## Plasmodium falciparum PF3D7_1348600, Uncharacterized protein

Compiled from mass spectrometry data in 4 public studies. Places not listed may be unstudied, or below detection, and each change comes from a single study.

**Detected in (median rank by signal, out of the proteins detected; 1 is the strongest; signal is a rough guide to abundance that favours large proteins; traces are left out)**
gametocytes | rank 960 of 4300 (1 study)
cultured cells (Plasmodium falciparum with Homo sapiens) | rank 1200 of 2500 (1 study)
cultured cells | rank 2300 of 3800 (2 studies, 2100 to 2400)
asexual blood stage (Plasmodium falciparum with Homo sapiens) | rank 3400 of 5900 (1 study)